Abhydrolase_3 domain-containing protein (PLEOSDRAFT_1058708), Pleurotus ostreatus [A0A067NKX8]

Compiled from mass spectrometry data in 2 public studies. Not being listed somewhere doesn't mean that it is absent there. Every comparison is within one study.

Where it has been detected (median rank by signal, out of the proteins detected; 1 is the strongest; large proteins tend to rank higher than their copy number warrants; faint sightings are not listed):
cultured cells | #930 of 3500 (2 studies, 670 to 1200)

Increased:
Pleurotus ostreatus mycelium grown in submerged culture | xylose only vs glucose only as carbon source | 1.6× (n=2)
Pleurotus ostreatus mycelium grown in submerged culture | 70% glucose/30% xylose vs glucose only as carbon source | 1.7× (n=2)
Pleurotus ostreatus mycelium grown in submerged culture | 30% glucose/70% xylose vs glucose only as carbon source | 1.7× (n=2)